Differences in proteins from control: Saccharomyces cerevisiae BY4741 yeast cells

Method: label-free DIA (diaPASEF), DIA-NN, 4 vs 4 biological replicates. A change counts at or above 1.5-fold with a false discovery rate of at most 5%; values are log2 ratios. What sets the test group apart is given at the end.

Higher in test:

| symbol | log2 ratio |
| --- | --- |
| NDE1 | +0.7 |

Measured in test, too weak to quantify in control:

| gene | replicates detected |
| --- | --- |
| LEU3 | 4/4 |

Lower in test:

| gene | log2 ratio |
| --- | --- |
| INO1 | -1.3 |
| COX2 | -1.0 |
| ZRT1 | -1.0 |
| TDH1 | -0.9 |
| EGD1 | -0.9 |
| ASP3-2/ASP3-3/ASP3-4/… | -0.8 |
| ALD2 | -0.8 |
| LYS9 | -0.8 |
| UTR2 | -0.8 |
| HSP26 | -0.8 |
| ARG1 | -0.7 |
| COX8 | -0.7 |
| SER3 | -0.6 |
| BBC1 | -0.6 |
| ARG3 | -0.6 |
| CAR2 | -0.6 |

What differed: GC7 vs no GC7, both in wild type under 6 h nitrogen starvation. Wild-type BY4741 yeast were nitrogen-starved for 6 hours with or without GC7 (N1-guanyl-1,7-diaminoheptane). GC7 blocks deoxyhypusine synthase, which transfers part of spermidine onto eIF5A to form deoxyhypusine, the precursor of hypusine. Hypusine is a modification eIF5A needs to help ribosomes translate difficult sequences. The comparison tests how much of spermidine's role in the starvation response runs through this modification.

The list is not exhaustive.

Few proteins pass the test, and most of them decrease. These include INO1, enzymes of arginine synthesis and breakdown (ARG1, ARG3, CAR2), lysine synthesis (LYS9) and cytochrome c oxidase subunits COX2 and COX8. Many of the same proteins also drop in yeast lacking spermidine synthesis, so these changes fit a shared effect of losing eIF5A hypusination.